BTB/POZ domain-containing protein POB1 (POB1) in Arabidopsis thaliana

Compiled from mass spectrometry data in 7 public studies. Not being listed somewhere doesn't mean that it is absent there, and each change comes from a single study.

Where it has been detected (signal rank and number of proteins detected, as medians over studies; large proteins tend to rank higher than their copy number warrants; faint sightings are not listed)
- root; #2900 of 7800 (2 studies, 1700 to 4100)
- seedling; #2900 of 5800 (1 study)
- whole plant; #6500 of 10000 (1 study)

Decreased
- nitrogen starvation vs control with nitrogen, in atg5 knockout, in Arabidopsis thaliana plants: 1.6x (n=4)

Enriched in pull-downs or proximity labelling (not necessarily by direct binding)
- CASP1-TurboID vs cytosolic TurboID, in streptavidin pull-downs from roots of Arabidopsis thaliana seedlings fed biotin: 9x (n=3)
- ERC1-TurboID pull-down vs TurboID alone, in streptavidin pull-downs of biotinylated proteins from Arabidopsis thaliana seedlings expressing TurboID: quantified only in ERC1-TurboID (n=3)